DBP2 (Note:Similar to DBP2 ATP-dependent RNA helicase DBP2 (Yarrowia lipolytica (strain CLIB 122 / E 150))) in Yarrowia lipolytica

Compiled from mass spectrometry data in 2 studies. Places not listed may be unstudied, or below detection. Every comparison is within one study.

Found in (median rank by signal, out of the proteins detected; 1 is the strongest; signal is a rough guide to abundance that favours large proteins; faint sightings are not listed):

cultured cells	rank 560 of 4300 (2 studies, 380 to 740)

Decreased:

29 h vs 8 h [Yarrowia lipolytica W29 cells in a time-course culture]: 1.7-fold (n=2)
50 h vs 8 h [Yarrowia lipolytica W29 cells in a time-course culture]: 1.7-fold (n=3)